## Os10g0564300, 60S ribosomal protein L27, Oryza sativa

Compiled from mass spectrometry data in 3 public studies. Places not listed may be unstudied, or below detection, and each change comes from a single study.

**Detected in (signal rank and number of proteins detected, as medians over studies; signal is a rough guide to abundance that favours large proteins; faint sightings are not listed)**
• seed; #700 of 6000 (1 study)
• cultured cells; #1300 of 1900 (1 study)
• leaf; #3300 of 7700 (2 studies, 2400 to 4200)

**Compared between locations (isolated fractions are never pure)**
• Oryza sativa | seed vs leaf | 5.4-fold higher (n=3)